**AP1B1 AP complex subunit beta, Equus caballus**

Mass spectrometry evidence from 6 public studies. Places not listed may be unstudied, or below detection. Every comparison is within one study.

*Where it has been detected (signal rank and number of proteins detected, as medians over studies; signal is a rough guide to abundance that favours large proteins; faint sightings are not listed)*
* synovial fluid  #270 of 670 (1 study)
* common digital extensor tendon  #920 of 3800 (1 study)
* superficial digital flexor tendon  #1000 of 4600 (1 study)
* deep digital flexor tendon  #980 of 3900 (1 study)
* endometrium  #790 of 2000 (1 study)
* articular cartilage  #1200 of 3000 (1 study)
* right atrium  #2000 of 4800 (1 study)
* right ventricle  #2200 of 4600 (1 study)
* left ventricle  #2200 of 4500 (1 study)
* left atrium  #2200 of 4500 (1 study)
* myofibroblasts  #1900 of 3200 (1 study)